## ZMO1745 (Methionine synthase), Zymomonas mobilis

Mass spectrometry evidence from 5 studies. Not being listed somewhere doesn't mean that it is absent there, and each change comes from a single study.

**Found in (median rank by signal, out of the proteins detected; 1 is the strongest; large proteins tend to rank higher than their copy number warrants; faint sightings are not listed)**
- cultured cells — rank 520 of 1500 (5 studies, 420 to 750)

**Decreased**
- cellobiose-adapted growth vs glucose growth, in cell pellets of Zymomonas mobilis ZM4 expressing Caulobacter crescentus glycosyl hydrolase GH3: 2.5× (n=3)
- aerobic vs anaerobic growth, rich medium, stationary phase, in Zymomonas mobilis ZM4 cells grown in rich medium with glucose: 2.5× (n=3)
- 0.6 M ethanol vs untreated minimal medium, in Zymomonas mobilis ZM4 cultures grown anaerobically: 1.6× (n=3)
- 0.8 M ethanol vs untreated minimal medium, in Zymomonas mobilis ZM4 cultures grown anaerobically: 1.9× (n=3)
- 0.15 M isobutanol vs untreated minimal medium, in Zymomonas mobilis ZM4 cultures grown anaerobically: 1.6× (n=4)